# B4DPT4, cDNA FLJ59732, highly similar to Septin-6 in Homo sapiens

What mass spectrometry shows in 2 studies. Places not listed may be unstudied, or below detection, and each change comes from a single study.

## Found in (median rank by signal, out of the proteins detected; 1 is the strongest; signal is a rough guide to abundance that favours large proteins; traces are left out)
• KCNR cells | no. 750 of 8700 (1 study)
• Mast97 cells | no. 860 of 8700 (1 study)
• MAST109 cells | no. 940 of 8700 (1 study)
• SEM cells | no. 2000 of 8100 (1 study)